**Mus musculus Znrf1 E3 ubiquitin-protein ligase ZNRF1**

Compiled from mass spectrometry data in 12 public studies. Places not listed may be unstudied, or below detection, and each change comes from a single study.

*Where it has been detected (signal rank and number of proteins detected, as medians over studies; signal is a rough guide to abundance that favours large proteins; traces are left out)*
* embryonic cerebral cortex [rank 630 of 5300 (1 study)]
* glomerulus [rank 3700 of 6300 (1 study)]
* hippocampal neurons [rank 4800 of 8000 (1 study)]
* T cells [rank 4800 of 7400 (1 study)]
* cortical neurons [rank 4700 of 6900 (1 study)]
* primary neurons [rank 5500 of 9200 (1 study)]
* kidney glomerulus [rank 5500 of 8800 (1 study)]

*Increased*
* GATA-2 -77 enhancer mutant vs wild type, in FACS-sorted blood progenitor cells from mice: 1.7× (n=3)
* DSS colitis day 10 vs healthy, in decellularized extracellular matrix of colon from mice: 1.7× (n=5)
* 6-AN/Cys@ZIF-8 (24 h) vs untreated, in mouse Hepa1-6 hepatoma cells: 1.9× (n=4)
* LPS (24 h) vs untreated, in Kdm5b knockout cells, in immortalized adult-derived mouse microglial (IMG) cells: 1.7× (n=3)
* 4 weeks vs 1 week of age, in liver of C57BL/6J mice: 2.9× (n=10)

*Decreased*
* cycloheximide vs none, during 4.5 h anti-CD3 restimulation, Usp30 knockout, in in vitro activated cytotoxic T lymphocytes from mouse, maintained in IL-2: 2.4× (n=4)